PA3084, DUF2797 domain-containing protein, Pseudomonas aeruginosa

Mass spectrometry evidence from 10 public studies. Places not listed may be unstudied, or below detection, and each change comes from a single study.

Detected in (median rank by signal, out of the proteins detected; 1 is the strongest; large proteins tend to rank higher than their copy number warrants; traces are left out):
cultured cells (Pseudomonas aeruginosa with Pseudomonas phage WCHPA-P1); rank 1200 of 3400 (1 study)
cultured cells (Pseudomonas aeruginosa with Pseudomonas phage phiKZ); rank 1500 of 3000 (2 studies, 1500 to 1600)
cultured cells; rank 1500 of 3100 (8 studies, middle half 1400 to 1700)

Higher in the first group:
oxaborole-resistant mutant 10 vs wild type, in Pseudomonas aeruginosa cultured in LB medium to early stationary phase: 1.7x (n=4)
oxaborole-resistant mutant 11 vs wild type, in Pseudomonas aeruginosa cultured in LB medium to early stationary phase: 1.8x (n=4)

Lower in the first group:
carbenicillin (4 h) vs untreated 4 h control, in Pseudomonas aeruginosa clinical isolate LESB58 grown in cation-adjusted Mueller-Hinton broth: 1.8x (n=4)